Chlamydomonas reinhardtii CHLRE_10g432450v5 Uncharacterized protein [A0A2K3D9Y6]

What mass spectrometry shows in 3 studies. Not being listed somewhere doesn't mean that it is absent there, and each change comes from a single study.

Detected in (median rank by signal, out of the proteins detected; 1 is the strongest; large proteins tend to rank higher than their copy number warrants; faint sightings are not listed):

- cultured cells  #3900 of 7100 (1 study)

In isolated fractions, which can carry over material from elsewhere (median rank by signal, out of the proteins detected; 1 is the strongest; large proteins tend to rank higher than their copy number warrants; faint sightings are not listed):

- cultured cells, extracellular vesicles  #130 of 1400 (1 study)

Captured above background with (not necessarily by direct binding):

- IFT172 968-C pull-down vs His-TEV protease control pull-down — pull-downs with His-IFT172 C-terminal fragment (968-C) beads from solubilized flagella extract of Chlamydomonas reinhardtii vs pull-downs with His-TEV protease beads from solubilized flagella extract of Chlamydomonas reinhardtii — 2.2× (n=3, technical repeats)